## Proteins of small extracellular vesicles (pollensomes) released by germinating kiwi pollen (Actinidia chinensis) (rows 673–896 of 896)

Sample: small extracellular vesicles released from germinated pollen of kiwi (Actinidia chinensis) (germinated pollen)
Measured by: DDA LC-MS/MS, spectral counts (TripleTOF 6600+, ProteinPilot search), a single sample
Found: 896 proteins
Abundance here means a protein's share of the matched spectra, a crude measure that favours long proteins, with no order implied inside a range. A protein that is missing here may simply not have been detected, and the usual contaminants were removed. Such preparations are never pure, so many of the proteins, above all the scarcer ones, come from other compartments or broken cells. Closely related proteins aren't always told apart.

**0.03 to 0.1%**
Symbol	Accession	Protein name
CEY00_Acc00826	A0A2R6S214	TBCC domain-containing protein 1
CEY00_Acc01804	A0A2R6RXH0	ERBB-3 BINDING PROTEIN 1 like
CEY00_Acc01957	A0A2R6RXT3	2-alkenal reductase
CEY00_Acc03796	A0A2R6RTP7	Nucleic acid-binding, OB-fold protein
CEY00_Acc04008	A0A2R6RUB8	14-3-3-like protein
CEY00_Acc04063	A0A2R6RUG2	RING-type E3 ubiquitin transferase
CEY00_Acc04542	A0A2R6RMI2	Endoplasmin homolog
CEY00_Acc04673	A0A2R6RMX9	Myosin heavy chain kinase
CEY00_Acc04989	A0A2R6RNV9	Eukaryotic translation initiation factor 5B
CEY00_Acc05169	A0A2R6RPA1	Ran-binding protein like
CEY00_Acc05218	A0A2R6RIS9	Glycine-rich protein
CEY00_Acc06296	A0A2R6RFB8	Glycine-rich protein
CEY00_Acc06312	A0A2R6RFA2	SNF1-related protein kinase regulatory subunit gamma-1-like
CEY00_Acc06670	A0A2R6RGF0	dynamin GTPase
CEY00_Acc06988	A0A2R6RH73	Cell wall hydroxyproline-rich glycoprotein
CEY00_Acc07711	A0A2R6RCX1	Ras-related protein RABH1b
CEY00_Acc07797	A0A2R6RD60	protein disulfide-isomerase
CEY00_Acc09920	A0A2R6R4E6	ARF guanine-nucleotide exchange factor like
CEY00_Acc10355	A0A2R6R5N6	serine--tRNA ligase
CEY00_Acc10365	A0A2R6R5P6	ABC transporter E family member
CEY00_Acc10600	A0A2R6R6D1	3'(2'),5'-bisphosphate nucleotidase
CEY00_Acc11024	A0A2R6R1G1	Guanine deaminase
CEY00_Acc11092	A0A2R6R2Y6	Malignant T-cell-amplified sequence 1 like
CEY00_Acc11110	A0A2R6R355	Importin subunit alpha
CEY00_Acc11159	A0A2R6R1K9	beta-galactosidase
CEY00_Acc11422	A0A2R6R299	SCY1-like protein
CEY00_Acc12128	A0A2R6QY77	HECT-type E3 ubiquitin transferase
CEY00_Acc12151	A0A2R6QY89	14-3-3-like protein GF14 kappa
CEY00_Acc12728	A0A2R6R057	Prolyl endopeptidase
CEY00_Acc12755	A0A2R6R069	Serine/threonine-protein phosphatase 2A 55 kDa regulatory subunit B
CEY00_Acc12916	A0A2R6QUJ1	Saccharopine dehydrogenase
CEY00_Acc13522	A0A2R6QW92	60S ribosomal protein L8
CEY00_Acc13923	A0A2R6QXA4	alpha,alpha-trehalose-phosphate synthase (UDP-forming)
CEY00_Acc14167	A0A2R6QR10	Serine/threonine-protein phosphatase
CEY00_Acc14481	A0A2R6QRX1	WD repeat-containing protein
CEY00_Acc14626	A0A2R6QSB1	Inorganic phosphate transporter 1-4 like
CEY00_Acc15447	A0A2R6QMN1	Sucrose-phosphate synthase
CEY00_Acc15656	A0A2R6QN98	Golgin candidate like
CEY00_Acc16159	A0A2R6QPU1	adenylate kinase
CEY00_Acc16798	A0A2R6QK77	DnaJ subfamily B member like
CEY00_Acc16861	A0A2R6QKE2	ADP-ribosylation factor GTPase-activating protein
CEY00_Acc16902	A0A2R6PXM2	Polyadenylate-binding protein
CEY00_Acc17562	A0A2R6QF31	RING-type E3 ubiquitin transferase
CEY00_Acc17618	A0A2R6QF70	alanine transaminase
CEY00_Acc18269	A0A2R6QH20	malate dehydrogenase
CEY00_Acc18858	A0A2R6QBS4	protein-serine/threonine phosphatase
CEY00_Acc19300	A0A2R6QCY3	Uridine kinase
CEY00_Acc19963	A0A2R6Q895	Bifunctional dTDP-4-dehydrorhamnose 3,5-epimerase/dTDP-4-dehydrorhamnose reductase
CEY00_Acc20137	A0A2R6Q8Q8	Xylose isomerase
CEY00_Acc20865	A0A2R6QAR6	Myosin-9 like
CEY00_Acc21071	A0A2R6Q5W0	3-oxo-Delta(4,5)-steroid 5-beta-reductase
CEY00_Acc21151	A0A2R6Q640	Tubulin alpha chain
CEY00_Acc21259	A0A2R6Q6J6	non-specific serine/threonine protein kinase
CEY00_Acc22028	A0A2R6PS30	Plant intracellular Ras-group-related LRR protein
CEY00_Acc22238	A0A2R6PSY1	Protein CDI like
CEY00_Acc22328	A0A2R6PT81	Developmentally-regulated G-protein
CEY00_Acc22641	A0A2R6Q351	AP-4 complex subunit epsilon like
CEY00_Acc23060	A0A2R6Q497	Random slug protein
CEY00_Acc23766	A0A2R6Q056	Glycosyltransferase
CEY00_Acc24437	A0A2R6Q242	Protein EARLY-RESPONSIVE TO DEHYDRATION 7 like
CEY00_Acc25749	A0A2R6PPJ6	Glyoxylate/succinic semialdehyde reductase
CEY00_Acc25931	A0A2R6PQ14	Proteasome subunit beta type-4 like
CEY00_Acc26000	A0A2R6PQJ2	Calcium-binding protein
CEY00_Acc26113	A0A2R6PQM7	Tubulin alpha chain
CEY00_Acc26797	A0A2R6PUG8	Programmed cell death protein
CEY00_Acc26917	A0A2R6PV69	Ribosomal protein L37
CEY00_Acc26945	A0A2R6PUW2	Profilin
CEY00_Acc26974	A0A2R6PV48	5'-nucleotidase
CEY00_Acc27201	A0A2R6PK00	Large ribosomal subunit protein eL22
CEY00_Acc28063	A0A2R6PM92	Oxalate--CoA ligase
CEY00_Acc28146	A0A2R6PMH1	Acetylornithine deacetylase
CEY00_Acc28166	A0A2R6PMJ0	Inositol-tetrakisphosphate 1-kinase
CEY00_Acc29405	A0A2R6PCT9	Kinesin-like protein
CEY00_Acc29961	A0A2R6PEF4	Glycolipid transfer protein
CEY00_Acc30715	A0A2R6P9H9	60S ribosomal protein
CEY00_Acc30821	A0A2R6P9Y4	2,3-bisphosphoglycerate-independent phosphoglycerate mutase
CEY00_Acc31023	A0A2R6PAF8	peptidylprolyl isomerase
CEY00_Acc31408	A0A2R6PBG1	Paladin like
CEY00_Acc31420	A0A2R6PBN1	60S ribosomal protein like
CEY00_Acc31770	A0A2R6P664	Serine/threonine-protein phosphatase
CEY00_Acc32007	A0A2R6P6Y4	Late embryogenesis abundant protein
CEY00_Acc32579	A0A2R6P2I1	DNA/RNA-binding protein Alba-like protein
CEY00_Acc32668	A0A2R6P2T6	glucan endo-1,3-beta-D-glucosidase
CEY00_Acc33331	A0A2R6P4Y4	Polyadenylate-binding protein
CEY00_Acc33494	A0A2R6PJV0	Inosine-5'-monophosphate dehydrogenase

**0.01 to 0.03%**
Gene name	Accession	Description
CEY00_Acc00374	A0A2R6S0G6	La-related protein like
CEY00_Acc01122	A0A2R6S2U6	Trafficking protein particle complex subunit 11
CEY00_Acc01145	A0A2R6S2X2	UTP--glucose-1-phosphate uridylyltransferase
CEY00_Acc01296	A0A2R6QPS0	60S ribosomal protein
CEY00_Acc01318	A0A2R6QPN7	Vacuolar protein sorting-associated protein like
CEY00_Acc01444	A0A2R6RWH0	fructokinase
CEY00_Acc01685	A0A2R6RX30	Aldo-keto reductase
CEY00_Acc01910	A0A2R6RXN2	Calcium-binding protein like
CEY00_Acc02001	A0A2R6PXH4	Vesicle-associated membrane protein
CEY00_Acc02021	A0A2R6RY09	non-reducing end alpha-L-arabinofuranosidase
CEY00_Acc02651	A0A2R6RQP9	Spastin like
CEY00_Acc02677	A0A2R6RQR3	C2 domain-containing protein
CEY00_Acc02871	A0A2R6RRB5	mannose-1-phosphate guanylyltransferase
CEY00_Acc02916	A0A2R6RRH0	Macrophage erythroblast attacher like
CEY00_Acc03055	A0A2R6RRW2	Vacuolar-sorting receptor 1 like
CEY00_Acc03063	A0A2R6RRX0	Eukaryotic translation initiation factor 2 subunit beta
CEY00_Acc03686	A0A2R6RTD7	Triosephosphate isomerase, cytosolic
CEY00_Acc03799	A0A2R6RTR8	Universal stress protein A-like protein
CEY00_Acc04428	A0A2R6R0P6	Sucrose nonfermenting 4-like protein
CEY00_Acc04503	A0A2R6RME8	Dehydrin like
CEY00_Acc04863	P86473	Endochitinase
CEY00_Acc05160	A0A2R6RP72	non-specific serine/threonine protein kinase
CEY00_Acc05576	A0A2R6RJY4	Uridine kinase
CEY00_Acc05661	A0A2R6RK09	Glutaredoxin like
CEY00_Acc05722	A0A2R6RK89	Inositol hexakisphosphate and diphosphoinositol-pentakisphosphate kinase
CEY00_Acc06015	A0A2R6RL32	Phosphatidylinositol 3,4,5-trisphosphate 3-phosphatase and protein-tyrosine-phosphatase
CEY00_Acc06797	A0A2R6Q6B1	peptidylprolyl isomerase
CEY00_Acc06936	A0A2R6RH10	Polyadenylate-binding protein
CEY00_Acc07210	A0A2R6RNG5	Metal-independent phosphoserine phosphatase
CEY00_Acc07272	A0A2R6RBQ2	Peptidyl-prolyl cis-trans isomerase
CEY00_Acc07276	A0A2R6RBQ8	Triosephosphate isomerase
CEY00_Acc08047	A0A2R6RDJ2	1,3-beta-glucan synthase
CEY00_Acc08147	A0A2R6RE77	threonine--tRNA ligase
CEY00_Acc08173	A0A2R6REA0	ATP citrate synthase
CEY00_Acc08192	A0A2R6REB1	60S ribosomal protein like
CEY00_Acc08230	A0A2R6REE0	Glyceraldehyde-3-phosphate dehydrogenase
CEY00_Acc08242	A0A2R6REF2	Urease
CEY00_Acc08602	A0A2R6R8A4	Aldo-keto reductase family 4 member like
CEY00_Acc08662	A0A2R6R8G6	ERBB-3 BINDING PROTEIN 1
CEY00_Acc08765	A0A2R6R8N0	Heterogeneous nuclear ribonucleoprotein like
CEY00_Acc09046	A0A2R6R9E7	Proteasome subunit beta
CEY00_Acc09111	A0A2R6RA04	LIM domain-containing protein
CEY00_Acc09237	A0A2R6R9U1	Phosphatidylinositol 4-phosphate 5-kinase
CEY00_Acc09436	A0A2R6RBE1	Translation initiation factor eIF2B subunit epsilon
CEY00_Acc09906	A0A2R6R4D8	Rho guanine nucleotide exchange factor like
CEY00_Acc10153	A0A2R6R543	RNA helicase
CEY00_Acc10485	A0A2R6R604	Isocitrate dehydrogenase
CEY00_Acc10617	A0A2R6R6C3	Extradiol ring-cleavage dioxygenase
CEY00_Acc10624	A0A2R6R6D3	transketolase
CEY00_Acc11200	A0A2R6R1R5	Protein FAM114A2 like
CEY00_Acc11466	A0A2R6R2F2	AP complex subunit sigma
CEY00_Acc11658	A0A2R6R2T7	14-3-3 protein 7
CEY00_Acc11877	A0A2R6R3K9	T-complex protein 1 subunit beta
CEY00_Acc12864	A0A2R6R0N0	26S protease regulatory subunit 7B
CEY00_Acc13154	A0A2R6QV92	Reticulon-like protein
CEY00_Acc13603	A0A2R6QWG6	Rho GDP-dissociation inhibitor like
CEY00_Acc13895	A0A2R6QXI3	Ketol-acid reductoisomerase
CEY00_Acc13987	A0A2R6QQK4	Thioredoxin domain-containing protein
CEY00_Acc14005	A0A2R6QQK0	60S ribosomal protein L44
CEY00_Acc14211	A0A2R6QR46	ATP citrate synthase
CEY00_Acc14399	A0A2R6QRP8	Activator of heat shock 90 protein like
CEY00_Acc14637	A0A2R6QSC1	P-loop NTPase domain-containing protein
CEY00_Acc15027	A0A2R6QTL3	GPI-anchored protein
CEY00_Acc15348	A0A2R6QMD5	Proteasome subunit alpha type
CEY00_Acc15363	A0A2R6QME1	UDP-N-acetylglucosamine diphosphorylase
CEY00_Acc15524	A0A2R6QMV6	UDP-N-acetylglucosamine--peptide N-acetylglucosaminyltransferase
CEY00_Acc16015	A0A2R6QP81	Phospholipase D alpha 1
CEY00_Acc16312	A0A2R6QQA8	Beta-galactosidase
CEY00_Acc16380	A0A2R6PHV9	Ubiquitin-conjugating enzyme like
CEY00_Acc16398	A0A2R6QIZ5	26S proteasome non-ATPase regulatory subunit 8 A like
CEY00_Acc16847	A0A2R6QKE0	Oxysterol-binding protein-related protein like
CEY00_Acc17006	A0A2R6QKI6	Nudix hydrolase
CEY00_Acc17399	A0A2R6QLN7	Universal stress protein
CEY00_Acc17585	A0A2R6QF78	60S ribosomal protein like
CEY00_Acc17961	A0A2R6QG96	glycine--tRNA ligase
CEY00_Acc18050	A0A2R6QGG3	Glyceraldehyde-3-phosphate dehydrogenase
CEY00_Acc18258	A0A2R6QH09	Methyltransferase
CEY00_Acc18677	A0A2R6QIB5	Protein YIP
CEY00_Acc18709	A0A2R6QIE5	3,4-dihydroxy-2-butanone kinase
CEY00_Acc19129	A0A2R6QCK7	Protein DJ-1 B like
CEY00_Acc19178	A0A2R6QEE2	Glycerol-3-phosphate acyltransferase
CEY00_Acc19375	A0A2R6QD78	Eukaryotic translation initiation factor 4C
CEY00_Acc19920	A0A2R6Q847	FAM10 family protein
CEY00_Acc20304	A0A2R6Q983	Protein BOBBER like
CEY00_Acc20331	A0A2R6Q996	Oligopeptide transporter like
CEY00_Acc20410	A0A2R6Q9J8	Protein EXORDIUM like
CEY00_Acc20815	A0A2R6QAP5	Proteasome subunit alpha type
CEY00_Acc20905	A0A2R6QAV5	UDP-arabinopyranose mutase
CEY00_Acc21578	A0A2R6PRE5	HECT-type E3 ubiquitin transferase
CEY00_Acc21821	A0A2R6P340	Guanine nucleotide-binding protein subunit beta-like protein
CEY00_Acc22005	A0A2R6PS14	Pantothenate kinase 2
CEY00_Acc22215	A0A2R6PTK6	DNA/RNA-binding protein Alba-like protein
CEY00_Acc22303	A0A2R6PSZ2	Nucleosome assembly protein like
CEY00_Acc22580	A0A2R6Q2Y4	BTB/POZ domain and ankyrin repeat-containing protein
CEY00_Acc22620	A0A2R6Q323	RNA helicase
CEY00_Acc23160	A0A2R6Q4J9	Villin-3 like
CEY00_Acc23288	A0A2R6Q5D3	arginine--tRNA ligase
CEY00_Acc23575	A0A2R6PZL0	sulfate adenylyltransferase
CEY00_Acc24231	A0A2R6Q1I6	Ras-related protein
CEY00_Acc24245	A0A2R6Q1L3	Glutamate decarboxylase
CEY00_Acc24358	A0A2R6Q1X0	Phosphoinositide phosphatase
CEY00_Acc24359	A0A2R6Q2C7	Catalase
CEY00_Acc24439	A0A2R6Q253	26S proteasome regulatory subunit RPN10
CEY00_Acc24697	A0A2R6PWP4	isopentenyl-diphosphate Delta-isomerase
CEY00_Acc24977	A0A2R6PXV0	UBX domain-containing protein
CEY00_Acc25510	A0A2R6PNX7	UDP-glucuronate decarboxylase
CEY00_Acc25521	A0A2R6PNX9	40S ribosomal protein S21
CEY00_Acc25711	A0A2R6PPG9	peptidylprolyl isomerase
CEY00_Acc25913	A0A2R6PQ21	L-ascorbate peroxidase
CEY00_Acc26122	A0A2R6PQP5	RNA helicase
CEY00_Acc26581	A0A2R6PU03	mitogen-activated protein kinase
CEY00_Acc26862	A0A2R6PUV0	Calnexin like
CEY00_Acc27007	A0A2R6PV26	aldehyde dehydrogenase (NAD(+))
CEY00_Acc27223	A0A2R6PJW5	type I protein arginine methyltransferase
CEY00_Acc27772	A0A2R6PLF5	Alpha crystallin/Hsp20 domain protein
CEY00_Acc27818	A0A2R6PLJ6	Syntaxin-binding protein 5-like
CEY00_Acc28176	A0A2R6PMK0	Binding partner of like
CEY00_Acc28578	A0A2R6PH78	6-phosphogluconate dehydrogenase, decarboxylating
CEY00_Acc28782	A0A2R6PHU0	Long-chain-fatty-acid--CoA ligase
CEY00_Acc29311	A0A2R6PD75	glycerophosphodiester phosphodiesterase
CEY00_Acc29381	A0A2R6PCU9	Pectinesterase
CEY00_Acc29464	A0A2R6PCZ9	phosphomevalonate kinase
CEY00_Acc29466	A0A2R6PD62	26S proteasome non-ATPase regulatory subunit 13 A like
CEY00_Acc29617	A0A2R6PE33	ADP-ribosylation factor GTPase-activating protein
CEY00_Acc30302	A0A2R6PFD3	Calmodulin-related protein
CEY00_Acc30563	A0A2R6P979	Glucose-6-phosphate 1-dehydrogenase
CEY00_Acc31180	A0A2R6PB13	Protein C2-DOMAIN ABA-RELATED 7, N-terminally processed like
CEY00_Acc31377	A0A2R6PBE6	WD repeat-containing protein
CEY00_Acc31497	A0A2R6PBU3	non-specific serine/threonine protein kinase
CEY00_Acc31560	A0A2R6P5P2	CTP synthase
CEY00_Acc31614	A0A2R6P5V0	Methenyltetrahydrofolate cyclohydrolase
CEY00_Acc32290	A0A2R6P7P1	60S ribosomal protein L35
CEY00_Acc32328	A0A2R6P7V5	Actin
CEY00_Acc32419	A0A2R6P853	Cysteine proteinase inhibitor
CEY00_Acc32576	A0A2R6P2K6	ethanolamine kinase
CEY00_Acc32793	A0A2R6P3E9	Eukaryotic translation initiation factor 4B2 like
CEY00_Acc33246	A0A2R6P4Q5	HEAT protein
CEY00_Acc33264	A0A2R6P4S2	Rho GDP-dissociation inhibitor like
CEY00_Acc33419	A0A2R6P587	DNA damage-inducible protein